cg2736 – GH15894p in Drosophila melanogaster

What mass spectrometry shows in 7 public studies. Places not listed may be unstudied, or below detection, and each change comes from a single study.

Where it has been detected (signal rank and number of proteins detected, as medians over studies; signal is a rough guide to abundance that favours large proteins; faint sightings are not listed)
- prepupa | #1000 of 6900 (1 study)
- flight muscle | #610 of 2200 (1 study)
- larva | #1700 of 5100 (2 studies, 1300 to 2100)
- head | #2500 of 5300 (3 studies, 1400 to 2600)

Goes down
- fat body of third instar Drosophila melanogaster larvae; POLγ exonuclease-deficient mtDNA mutator vs tamas wild-type control: 1.6× (n=4)

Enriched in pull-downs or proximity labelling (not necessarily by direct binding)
- NeutrAvidin pull-downs of biotinylated proteins from fat body of Drosophila melanogaster larvae 6 h after wing imaginal disc ablation; Golgi Mgat2-TurboID vs cytosolic V5-TurboID labeling: 4.2× (n=3)
- NeutrAvidin pull-downs of biotinylated proteins from fat body of Drosophila melanogaster larvae 6 h after wing imaginal disc ablation; ER BirA*G3-ER vs cytosolic V5-TurboID labeling: 7.8× (n=3)
- NeutrAvidin pull-downs of biotinylated proteins from fat body of non-ablated Drosophila melanogaster larvae, sampled at the 6 h time point; Golgi Mgat2-TurboID vs lacZ without TurboID: 2× (n=3)